## Protein content of the juvenile mouse brain at postnatal day 25 (1 to 318 of 2545)

Whole brains were taken from mice at postnatal day 25, a juvenile stage when synapses are still maturing and myelination is well under way. Total brain protein was measured by label-free mass spectrometry. The lysates served as the input reference for a study of the contents of brain autophagic vesicles.

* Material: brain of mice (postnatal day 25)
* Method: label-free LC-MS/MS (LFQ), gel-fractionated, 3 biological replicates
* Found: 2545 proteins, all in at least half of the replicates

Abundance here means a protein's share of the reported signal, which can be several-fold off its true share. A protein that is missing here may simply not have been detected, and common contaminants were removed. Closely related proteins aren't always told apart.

* Atp1a2 Sodium/potassium-transporting ATPase subunit alpha-2 [Q6PIE5]; 3.2%
* Cltc Clathrin heavy chain 1 [Q68FD5]; 2.3%
* Atp1a3 Sodium/potassium-transporting ATPase subunit alpha-3 [Q6PIC6]; 2.2%
* Tuba1a/Tuba3a Tubulin alpha-1A chain [P68369]; 2.1%
* Tubb4b Tubulin beta-4B chain [P68372]; 1.8%
* Sptan1 Spectrin alpha chain, non-erythrocytic 1 [P16546]; 1.6%
* Atp5f1a ATP synthase F(1) complex subunit alpha, mitochondrial [Q03265]; 1.5%
* Slc25a4 ADP/ATP translocase 1 [P48962]; 1.4%
* Aco2 Aconitate hydratase, mitochondrial [Q99KI0]; 1.3%
* Stxbp1 Syntaxin-binding protein 1 [O08599]; 1.2%
* Slc1a2 Excitatory amino acid transporter 2 [P43006]; 1.2%
* Dync1h1 Cytoplasmic dynein 1 heavy chain 1 [Q9JHU4]; 1.1%
* Actb Actin, cytoplasmic 1 [P60710]; 1.1%
* Plp1 Myelin proteolipid protein [P60202]; 1.1%
* Sptbn1 Spectrin beta chain, non-erythrocytic 1 [Q62261]; 1%
* Pkm Pyruvate kinase PKM [P52480]; 1%
* Atp2b1 Plasma membrane calcium-transporting ATPase 1 [G5E829]; 0.97%
* Hk1 Hexokinase-1 [P17710]; 0.97%
* Ncam1 Neural cell adhesion molecule 1 [P13595]; 0.95%
* Dnm1 Dynamin-1 [P39053]; 0.92%
* Hspa8 Heat shock cognate 71 kDa protein [P63017]; 0.91%
* Atp1a1 Sodium/potassium-transporting ATPase subunit alpha-1 [Q8VDN2]; 0.9%
* Syn1 Synapsin-1 [O88935]; 0.89%
* Dpysl2 Dihydropyrimidinase-related protein 2 [O08553]; 0.88%
* Crmp1 Dihydropyrimidinase-related protein 1 [P97427]; 0.79%
* Map2 Microtubule-associated protein 2 [P20357]; 0.69%
* Nsf Vesicle-fusing ATPase [P46460]; 0.68%
* Ank2 Ankyrin-2 [Q8C8R3]; 0.62%
* Atp5f1b ATP synthase F(1) complex catalytic subunit beta, mitochondrial [P56480]; 0.55%
* Syt1 Synaptotagmin-1 [P46096]; 0.55%
* Atp2b2 Plasma membrane calcium-transporting ATPase 2 [Q9R0K7]; 0.55%
* Hspd1 60 kDa heat shock protein, mitochondrial [P63038]; 0.54%
* Tubb2a Tubulin beta-2A chain [Q7TMM9]; 0.52%
* Cnp 2',3'-cyclic-nucleotide 3'-phosphodiesterase [P16330]; 0.51%
* Atp6v1a V-type proton ATPase catalytic subunit A [P50516]; 0.5%
* Hsp90ab1 Heat shock protein HSP 90-beta [P11499]; 0.5%
* Map1b Microtubule-associated protein 1B [P14873]; 0.47%
* Gapdh Glyceraldehyde-3-phosphate dehydrogenase [P16858]; 0.46%
* Glud1 Glutamate dehydrogenase 1, mitochondrial [P26443]; 0.46%
* Map1a Microtubule-associated protein 1A [Q9QYR6]; 0.46%
* Snap91 Clathrin coat assembly protein AP180 [Q61548]; 0.46%
* Ahcyl1 S-adenosylhomocysteine hydrolase-like protein 1 [Q80SW1]; 0.45%
* Atp2a2 Sarcoplasmic/endoplasmic reticulum calcium ATPase 2 [O55143]; 0.44%
* Synj1 Synaptojanin-1 [Q8CHC4]; 0.43%
* Ap2a1 AP-2 complex subunit alpha-1 [P17426]; 0.42%
* Basp1 Brain acid soluble protein 1 [Q91XV3]; 0.4%
* Syn2 Synapsin-2 [Q64332]; 0.4%
* Ap2b1 AP-2 complex subunit beta [Q9DBG3]; 0.38%
* Atp6v1b2 V-type proton ATPase subunit B, brain isoform [P62814]; 0.38%
* Dpysl5 Dihydropyrimidinase-related protein 5 [Q9EQF6]; 0.37%
* Aldoa Fructose-bisphosphate aldolase A [P05064]; 0.37%
* Dmxl2 DmX-like protein 2 [Q8BPN8]; 0.37%
* Cyfip2 Cytoplasmic FMR1-interacting protein 2 [Q5SQX6]; 0.36%
* Cadps Calcium-dependent secretion activator 1 [Q80TJ1]; 0.36%
* Atp1b1 Sodium/potassium-transporting ATPase subunit beta-1 [P14094]; 0.36%
* Dpysl3 Dihydropyrimidinase-related protein 3 [Q62188]; 0.36%
* Gdi1 Rab GDP dissociation inhibitor alpha [P50396]; 0.36%
* Ogdh 2-oxoglutarate dehydrogenase complex component E1 [Q60597]; 0.35%
* Eef1a2 Elongation factor 1-alpha 2 [P62631]; 0.35%
* Gpi Glucose-6-phosphate isomerase [P06745]; 0.35%
* Sdha Succinate dehydrogenase [ubiquinone] flavoprotein subunit, mitochondrial [Q8K2B3]; 0.33%
* Slc25a12 Electrogenic aspartate/glutamate antiporter SLC25A12, mitochondrial [Q8BH59]; 0.33%
* Ndufs1 NADH-ubiquinone oxidoreductase 75 kDa subunit, mitochondrial [Q91VD9]; 0.31%
* Plec Plectin [Q9QXS1]; 0.31%
* Slc12a5 Solute carrier family 12 member 5 [Q91V14]; 0.31%
* Slc1a3 Excitatory amino acid transporter 1 [P56564]; 0.3%
* Eno1 Alpha-enolase [P17182]; 0.29%
* Oxct1 Succinyl-CoA:3-ketoacid coenzyme A transferase 1, mitochondrial [Q9D0K2]; 0.29%
* Map6 Microtubule-associated protein 6 [Q7TSJ2]; 0.28%
* Gnao1 Guanine nucleotide-binding protein G(o) subunit alpha [P18872]; 0.28%
* Ppp3ca Protein phosphatase 3 catalytic subunit alpha [P63328]; 0.28%
* Fasn Fatty acid synthase [P19096]; 0.28%
* Plcb1 1-phosphatidylinositol 4,5-bisphosphate phosphodiesterase beta-1 [Q9Z1B3]; 0.27%
* Sv2a Synaptic vesicle glycoprotein 2A [Q9JIS5]; 0.27%
* Slc25a3 Solute carrier family 25 member 3 [Q8VEM8]; 0.27%
* Rtn4 Reticulon-4 [Q99P72]; 0.27%
* Glul Glutamine synthetase [P15105]; 0.26%
* Slc25a5 ADP/ATP translocase 2 [P51881]; 0.26%
* Uba1 Ubiquitin-like modifier-activating enzyme 1 [Q02053]; 0.25%
* Immt MICOS complex subunit Mic60 [Q8CAQ8]; 0.25%
* Tuba4a Tubulin alpha-4A chain [P68368]; 0.25%
* Hsp90aa1 Heat shock protein HSP 90-alpha [P07901]; 0.24%
* Gpd2 Glycerol-3-phosphate dehydrogenase, mitochondrial [Q64521]; 0.24%
* Atp6v0a1 V-type proton ATPase 116 kDa subunit a 1 [Q9Z1G4]; 0.23%
* Pclo Protein piccolo [Q9QYX7]; 0.23%
* Nefm Neurofilament medium polypeptide [P08553]; 0.23%
* Dld Dihydrolipoyl dehydrogenase, mitochondrial [O08749]; 0.23%
* Fscn1 Fascin [Q61553]; 0.22%
* Ap2m1 AP-2 complex subunit mu [P84091]; 0.22%
* Tubb3 Tubulin beta-3 chain [Q9ERD7]; 0.22%
* Vcp Transitional endoplasmic reticulum ATPase [Q01853]; 0.22%
* Dlat Dihydrolipoyllysine-residue acetyltransferase component of pyruvate dehydrogenase complex, mitochondrial [Q8BMF4]; 0.22%
* Gap43 Neuromodulin [P06837]; 0.21%
* Sptbn2 Spectrin beta chain [Q68FG2]; 0.21%
* Slc3a2 Amino acid transporter heavy chain SLC3A2 [P10852]; 0.21%
* Pc Pyruvate carboxylase, mitochondrial [Q05920]; 0.2%
* Ap2a2 AP-2 complex subunit alpha-2 [P17427]; 0.2%
* Nptn Neuroplastin [P97300]; 0.2%
* Slc8a2 Sodium/calcium exchanger 2 [Q8K596]; 0.2%
* Wdr7 WD repeat-containing protein 7 [Q920I9]; 0.2%
* Mapt Microtubule-associated protein tau [P10637]; 0.2%
* Ppp2r1a Serine/threonine-protein phosphatase 2A 65 kDa regulatory subunit A alpha isoform [Q76MZ3]; 0.2%
* Mdh2 Malate dehydrogenase, mitochondrial [P08249]; 0.2%
* Hspa9 Stress-70 protein, mitochondrial [P38647]; 0.19%
* Rtn1 Reticulon-1 [Q8K0T0]; 0.19%
* Nckap1 Nck-associated protein 1 [P28660]; 0.19%
* Nfasc Neurofascin [Q810U3]; 0.19%
* Eef2 Elongation factor 2 [P58252]; 0.19%
* Abat 4-aminobutyrate aminotransferase, mitochondrial [P61922]; 0.19%
* Syp Synaptophysin [Q62277]; 0.18%
* Opa1 Dynamin-like GTPase OPA1, mitochondrial [P58281]; 0.18%
* Hspa4 Heat shock 70 kDa protein 4 [Q61316]; 0.18%
* Gls Glutaminase kidney isoform, mitochondrial [D3Z7P3]; 0.18%
* Slc17a7 Vesicular glutamate transporter 1 [Q3TXX4]; 0.18%
* Pfkm ATP-dependent 6-phosphofructokinase, muscle type [P47857]; 0.17%
* Rab3a Ras-related protein Rab-3A [P63011]; 0.17%
* Sv2b Synaptic vesicle glycoprotein 2B [Q8BG39]; 0.17%
* Hspa5 Endoplasmic reticulum chaperone BiP [P20029]; 0.17%
* Cracdl Capping protein inhibiting regulator of actin like [E9Q3M9]; 0.17%
* Marcks Myristoylated alanine-rich C-kinase substrate [P26645]; 0.16%
* Ywhae 14-3-3 protein epsilon [P62259]; 0.16%
* Ywhaz 14-3-3 protein zeta/delta [P63101]; 0.16%
* Tkt Transketolase [P40142]; 0.16%
* Tln2 Talin-2 [Q71LX4]; 0.16%
* Amph Amphiphysin [Q7TQF7]; 0.16%
* Add1 Alpha-adducin [Q9QYC0]; 0.16%
* Dpysl4 Dihydropyrimidinase-related protein 4 [O35098]; 0.16%
* Pacsin1 Protein kinase C and casein kinase substrate in neurons protein 1 [Q61644]; 0.15%
* Dctn1 Dynactin subunit 1 [O08788]; 0.15%
* Pdia3 Protein disulfide-isomerase A3 [P27773]; 0.15%
* Gpm6b Neuronal membrane glycoprotein M6-b [P35803]; 0.15%
* Atp2b3 Calcium-transporting ATPase [Q0VF55]; 0.15%
* Epb41l3 Band 4.1-like protein 3 [Q9WV92]; 0.15%
* Cadps2 Calcium-dependent secretion activator 2 [Q8BYR5]; 0.15%
* Hsp90b1 Endoplasmin [P08113]; 0.15%
* Canx Calnexin [P35564]; 0.14%
* Wdr1 WD repeat-containing protein 1 [O88342]; 0.14%
* Septin11 Septin-11 [Q8C1B7]; 0.14%
* Hspa12a Heat shock 70 kDa protein 12A [Q8K0U4]; 0.14%
* Tubb5 Tubulin beta-5 chain [P99024]; 0.14%
* Cand1 Cullin-associated NEDD8-dissociated protein 1 [Q6ZQ38]; 0.14%
* Lrpprc Leucine-rich PPR motif-containing protein, mitochondrial [Q6PB66]; 0.14%
* Camk2a Calcium/calmodulin-dependent protein kinase type II subunit alpha [P11798]; 0.14%
* Camkv CaM kinase-like vesicle-associated protein [Q3UHL1]; 0.13%
* Slc4a4 Electrogenic sodium bicarbonate cotransporter 1 [O88343]; 0.13%
* Gria2 Glutamate receptor 2 [P23819]; 0.13%
* Camk2b Calcium/calmodulin-dependent protein kinase type II subunit beta [P28652]; 0.13%
* Pfkp ATP-dependent 6-phosphofructokinase, platelet type [Q9WUA3]; 0.13%
* Hadha Trifunctional enzyme subunit alpha, mitochondrial [Q8BMS1]; 0.13%
* Cfl1 Cofilin-1 [P18760]; 0.13%
* Slc6a11 Sodium- and chloride-dependent GABA transporter 3 [P31650]; 0.13%
* Ogdhl 2-oxoglutarate dehydrogenase-like, mitochondrial [E9Q7L0]; 0.13%
* Got2 Aspartate aminotransferase, mitochondrial [P05202]; 0.13%
* Akap5 A-kinase anchor protein 5 [D3YVF0]; 0.12%
* Rtn3 Reticulon-3 [Q9ES97]; 0.12%
* Atp2b4 Plasma membrane calcium-transporting ATPase 4 [Q6Q477]; 0.12%
* Pygb Glycogen phosphorylase, brain form [Q8CI94]; 0.12%
* Cntn1 Contactin-1 [P12960]; 0.12%
* Gprin1 G protein-regulated inducer of neurite outgrowth 1 [Q3UNH4]; 0.12%
* Stx1b Syntaxin-1B [P61264]; 0.12%
* Npepps Puromycin-sensitive aminopeptidase [Q11011]; 0.12%
* Mbp Myelin basic protein [P04370]; 0.12%
* Bin1 Myc box-dependent-interacting protein 1 [O08539]; 0.12%
* Acly ATP-citrate synthase [Q91V92]; 0.12%
* Aak1 AP2-associated protein kinase 1 [Q3UHJ0]; 0.12%
* Gnb1 Guanine nucleotide-binding protein G(I)/G(S)/G(T) subunit beta-1 [P62874]; 0.12%
* Tomm70 Mitochondrial import receptor subunit TOM70 [Q9CZW5]; 0.12%
* Calr Calreticulin [P14211]; 0.11%
* Epb41l1 Band 4.1-like protein 1 [Q9Z2H5]; 0.11%
* Pi4ka Phosphatidylinositol 4-kinase alpha [E9Q3L2]; 0.11%
* Prkcg Protein kinase C gamma type [P63318]; 0.11%
* Coro1a Coronin-1A [O89053]; 0.11%
* Hsph1 Heat shock protein 105 kDa [Q61699]; 0.11%
* Oxr1 Oxidation resistance protein 1 [Q4KMM3]; 0.11%
* Rap1gds1 Rap1 GTPase-GDP dissociation stimulator 1 [E9Q912]; 0.11%
* Aldh5a1 Succinate-semialdehyde dehydrogenase, mitochondrial [Q8BWF0]; 0.11%
* Septin7 Septin-7 [O55131]; 0.11%
* Cap1 Adenylyl cyclase-associated protein 1 [P40124]; 0.11%
* Dnm1l Dynamin-1-like protein [Q8K1M6]; 0.11%
* Ncdn Neurochondrin [Q9Z0E0]; 0.11%
* Ldhb L-lactate dehydrogenase B chain [P16125]; 0.11%
* Septin8 Septin-8 [Q8CHH9]; 0.11%
* Atp1b2 Sodium/potassium-transporting ATPase subunit beta-2 [P14231]; 0.11%
* Acsl6 Long-chain-fatty-acid--CoA ligase 6 [Q91WC3]; 0.11%
* Sucla2 Succinate--CoA ligase [ADP-forming] subunit beta, mitochondrial [Q9Z2I9]; 0.11%
* Ckb Creatine kinase B-type [Q04447]; 0.11%
* Bsn Protein bassoon [O88737]; 0.11%
* Icam5 Intercellular adhesion molecule 5 [Q60625]; 0.11%
* Slc25a22 Mitochondrial glutamate carrier 1 [Q9D6M3]; 0.11%
* L1cam Neural cell adhesion molecule L1 [P11627]; 0.11%
* Slc6a1 Sodium- and chloride-dependent GABA transporter 1 [P31648]; 0.1%
* Ap3b2 AP-3 complex subunit beta-2 [Q9JME5]; 0.1%
* Rock2 Rho-associated protein kinase 2 [P70336]; 0.1%
* Acot7 Cytosolic acyl coenzyme A thioester hydrolase [Q91V12]; 0.1%
* Mag Myelin-associated glycoprotein [P20917]; 0.1%
* Tufm Elongation factor Tu, mitochondrial [Q8BFR5]; 0.1%
* Clip2 CAP-Gly domain-containing linker protein 2 [Q9Z0H8]; 0.1%
* Macf1 Microtubule-actin cross-linking factor 1, isoforms 1/2/3/4 [Q9QXZ0]; 0.1%
* Tubb4a Tubulin beta-4A chain [Q9D6F9]; 0.1%
* Rph3a Rabphilin-3A [P47708]; 0.099%
* Mdh1 Malate dehydrogenase, cytoplasmic [P14152]; 0.098%
* Palm Paralemmin-1 [Q9Z0P4]; 0.098%
* Eef1a1 Elongation factor 1-alpha 1 [P10126]; 0.097%
* Acat1 Acetyl-CoA acetyltransferase, mitochondrial [Q8QZT1]; 0.097%
* Ctnna2 Catenin alpha-2 [Q61301]; 0.097%
* Nefl Neurofilament light polypeptide [P08551]; 0.097%
* Add2 Beta-adducin [Q9QYB8]; 0.097%
* Ap3d1 AP-3 complex subunit delta-1 [O54774]; 0.096%
* Cs Citrate synthase, mitochondrial [Q9CZU6]; 0.094%
* Cend1 Cell cycle exit and neuronal differentiation protein 1 [Q9JKC6]; 0.094%
* Plxna4 Plexin-A4 [Q80UG2]; 0.093%
* Letm1 Mitochondrial proton/calcium exchanger protein [Q9Z2I0]; 0.093%
* Stip1 Stress-induced-phosphoprotein 1 [Q60864]; 0.093%
* Vps35 Vacuolar protein sorting-associated protein 35 [Q9EQH3]; 0.093%
* Ctnnb1 Catenin beta-1 [Q02248]; 0.092%
* Dlst Dihydrolipoyllysine-residue succinyltransferase component of 2-oxoglutarate dehydrogenase complex, mitochondrial [Q9D2G2]; 0.092%
* Atp6v1h V-type proton ATPase subunit H [Q8BVE3]; 0.091%
* Kif5c Kinesin heavy chain isoform 5C [P28738]; 0.091%
* Lrp1 Prolow-density lipoprotein receptor-related protein 1 [Q91ZX7]; 0.091%
* Dpp6 A-type potassium channel modulatory protein DPP6 [Q9Z218]; 0.09%
* Scn2a Sodium channel protein type 2 subunit alpha [B1AWN6]; 0.088%
* Tpp2 Tripeptidyl-peptidase 2 [Q64514]; 0.088%
* Uqcrc1 Cytochrome b-c1 complex subunit 1, mitochondrial [Q9CZ13]; 0.087%
* Cct8 T-complex protein 1 subunit theta [P42932]; 0.087%
* Ncam2 Neural cell adhesion molecule 2 [O35136]; 0.087%
* Pde2a cGMP-dependent 3',5'-cyclic phosphodiesterase [Q922S4]; 0.086%
* Ina Alpha-internexin [P46660]; 0.086%
* Idh3b Isocitrate dehydrogenase [Q91VA7]; 0.084%
* Hyou1 Hypoxia up-regulated protein 1 [Q9JKR6]; 0.083%
* Ckap5 Cytoskeleton-associated protein 5 [A2AGT5]; 0.083%
* Aldoc Fructose-bisphosphate aldolase C [P05063]; 0.083%
* Aldh1l1 Cytosolic 10-formyltetrahydrofolate dehydrogenase [Q8R0Y6]; 0.083%
* Pgk1 Phosphoglycerate kinase 1 [P09411]; 0.082%
* Map4 Microtubule-associated protein 4 [P27546]; 0.081%
* Cap2 Adenylyl cyclase-associated protein 2 [Q9CYT6]; 0.081%
* Ryr2 Ryanodine receptor 2 [E9Q401]; 0.08%
* Nbea Neurobeachin [Q9EPN1]; 0.079%
* Uqcrc2 Cytochrome b-c1 complex subunit 2, mitochondrial [Q9DB77]; 0.079%
* Pcdh1 Protocadherin 1 [F7BJK1]; 0.079%
* Ywhag 14-3-3 protein gamma [P61982]; 0.078%
* Slc32a1 Vesicular inhibitory amino acid transporter [O35633]; 0.078%
* Tnr Tenascin-R [Q8BYI9]; 0.078%
* Ppfia3 Liprin-alpha-3 [P60469]; 0.077%
* Nrxn1 Neurexin-1 [Q9CS84]; 0.077%
* Atp8a1 Phospholipid-transporting ATPase IA [P70704]; 0.077%
* Sirpa Tyrosine-protein phosphatase non-receptor type substrate 1 [P97797]; 0.077%
* Phgdh D-3-phosphoglycerate dehydrogenase [Q61753]; 0.076%
* Ldha L-lactate dehydrogenase A chain [P06151]; 0.075%
* Nrcam Neuronal cell adhesion molecule [Q810U4]; 0.075%
* Pygm Glycogen phosphorylase, muscle form [Q9WUB3]; 0.075%
* Gpm6a Neuronal membrane glycoprotein M6-a [P35802]; 0.075%
* Epb41l2 Band 4.1-like protein 2 [O70318]; 0.075%
* Dnajc6 Auxilin [Q80TZ3]; 0.074%
* Lonp1 Lon protease homolog, mitochondrial [Q8CGK3]; 0.074%
* Ndufv1 NADH dehydrogenase [ubiquinone] flavoprotein 1, mitochondrial [Q91YT0]; 0.073%
* Cct2 T-complex protein 1 subunit beta [P80314]; 0.072%
* Usp9x Ubiquitin carboxyl-terminal hydrolase 9X [P70398]; 0.071%
* Slc17a6 Vesicular glutamate transporter 2 [Q8BLE7]; 0.071%
* Cct3 T-complex protein 1 subunit gamma [P80318]; 0.071%
* Cct6a T-complex protein 1 subunit zeta [P80317]; 0.07%
* Uba52/Rps27a/Ubb/… Ubiquitin-ribosomal protein eL40 fusion protein [P62984]; 0.07%
* Lmna Prelamin-A/C [P48678]; 0.07%
* Got1 Aspartate aminotransferase, cytoplasmic [P05201]; 0.07%
* Rab1a Ras-related protein Rab-1A [P62821]; 0.069%
* Anxa6 Annexin A6 [P14824]; 0.068%
* Grm3 Metabotropic glutamate receptor 3 [Q9QYS2]; 0.068%
* Ptprz1 Receptor-type tyrosine-protein phosphatase zeta [B9EKR1]; 0.068%
* Aldh6a1 Methylmalonate-semialdehyde/malonate-semialdehyde dehydrogenase [acylating], mitochondrial [Q9EQ20]; 0.068%
* Dnm3 Dynamin-3 [Q8BZ98]; 0.068%
* Phf24 PHD finger protein 24 [Q80TL4]; 0.067%
* Cadm2 Cell adhesion molecule 2 [Q8BLQ9]; 0.067%
* Kpnb1 Importin subunit beta-1 [P70168]; 0.067%
* Hspa4l Heat shock 70 kDa protein 4L [P48722]; 0.067%
* Aldh2 Aldehyde dehydrogenase, mitochondrial [P47738]; 0.066%
* Iars2 Isoleucine--tRNA ligase, mitochondrial [Q8BIJ6]; 0.066%
* Actc1/Acta2/Actg2/… Actin, alpha cardiac muscle 1 [P68033]; 0.065%
* Prrt2 Proline-rich transmembrane protein 2 [E9PUL5]; 0.065%
* Vdac2 Non-selective voltage-gated ion channel VDAC2 [Q60930]; 0.065%
* Itpr1 Inositol 1,4,5-trisphosphate-gated calcium channel ITPR1 [P11881]; 0.064%
* Cct4 T-complex protein 1 subunit delta [P80315]; 0.064%
* Vdac1 Non-selective voltage-gated ion channel VDAC1 [Q60932]; 0.063%
* Sgip1 SH3-containing GRB2-like protein 3-interacting protein 1 [Q8VD37]; 0.063%
* Atp5f1c ATP synthase F(1) complex subunit gamma, mitochondrial [Q91VR2]; 0.063%
* Usp5 Ubiquitin carboxyl-terminal hydrolase 5 [P56399]; 0.061%
* Tcp1 T-complex protein 1 subunit alpha [P11983]; 0.061%
* Prkcb Protein kinase C beta type [P68404]; 0.061%
* Cct5 T-complex protein 1 subunit epsilon [P80316]; 0.061%
* Septin6 Septin-6 [Q9R1T4]; 0.061%
* Actn4 Alpha-actinin-4 [P57780]; 0.06%
* Sfxn3 Sideroflexin-3 [Q91V61]; 0.06%
* Madd MAP kinase-activating death domain protein [Q80U28]; 0.06%
* Dclk1 Serine/threonine-protein kinase DCLK1 [Q9JLM8]; 0.06%
* Tpi1 Triosephosphate isomerase [P17751]; 0.06%
* Bdh1 D-beta-hydroxybutyrate dehydrogenase, mitochondrial [Q80XN0]; 0.059%
* Ap1b1 AP-1 complex subunit beta-1 [O35643]; 0.059%
* Lmnb1 Lamin-B1 [P14733]; 0.058%
* Atp6v1e1 V-type proton ATPase subunit E 1 [P50518]; 0.058%
* Eno2 Gamma-enolase [P17183]; 0.058%
* Ptprd Receptor-type tyrosine-protein phosphatase delta [Q64487]; 0.058%
* Syngr1 Synaptogyrin-1 [O55100]; 0.058%
* Syngr3 Synaptogyrin-3 [Q8R191]; 0.057%
* Snap25 Synaptosomal-associated protein 25 [P60879]; 0.057%
* Acad9 Complex I assembly factor ACAD9, mitochondrial [Q8JZN5]; 0.057%
* Gpr158 Metabotropic glycine receptor [Q8C419]; 0.056%
* Pgm2l1 Glucose 1,6-bisphosphate synthase [Q8CAA7]; 0.056%
* Dpp10 Inactive dipeptidyl peptidase 10 [Q6NXK7]; 0.056%
* Acsbg1 Long-chain-fatty-acid--CoA ligase ACSBG1 [Q99PU5]; 0.055%
* Dnm2 Dynamin-2 [P39054]; 0.055%
* Kif21a Kinesin-like protein KIF21A [Q9QXL2]; 0.055%
* Etfdh Electron transfer flavoprotein-ubiquinone oxidoreductase, mitochondrial [Q921G7]; 0.055%
* Aldh1b1 Aldehyde dehydrogenase X, mitochondrial [Q9CZS1]; 0.054%
* Slc4a10 Sodium-driven chloride bicarbonate exchanger [Q5DTL9]; 0.054%
* Ctnnd2 Catenin delta-2 [O35927]; 0.054%
* Mtnd5 NADH-ubiquinone oxidoreductase chain 5 [P03921]; 0.054%
* Caskin1 Caskin-1 [Q6P9K8]; 0.054%
* Hbb-b1 Hemoglobin subunit beta-1 [P02088]; 0.053%
* Flna Filamin-A [Q8BTM8]; 0.053%
* Alcam CD166 antigen [Q61490]; 0.053%

The most abundant proteins are Na+/K+-ATPase alpha subunits, clathrin heavy chain, tubulins and spectrins, joined by synaptic vesicle machinery such as Stxbp1, dynamin-1, synapsin-1 and synaptotagmin-1. The astrocytic glutamate transporter Slc1a2 and the myelin protein Plp1 rank high, so glia as well as neurons contribute to the top of the list.